**PF3D7_0313000, Uncharacterized protein in Plasmodium falciparum [O77363]**

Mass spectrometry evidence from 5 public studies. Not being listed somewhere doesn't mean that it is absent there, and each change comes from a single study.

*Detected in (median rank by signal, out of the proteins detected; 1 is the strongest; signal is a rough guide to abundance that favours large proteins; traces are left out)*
- cultured cells (Plasmodium falciparum with Homo sapiens) | rank 960 of 2600 (1 study)
- stage V gametocytes | rank 1200 of 2300 (1 study)
- cultured cells | rank 1600 of 3800 (2 studies, 1500 to 1800)
- asexual blood stage (Plasmodium falciparum with Homo sapiens) | rank 2200 of 5900 (1 study)
- gametocytes | rank 2300 of 4300 (1 study)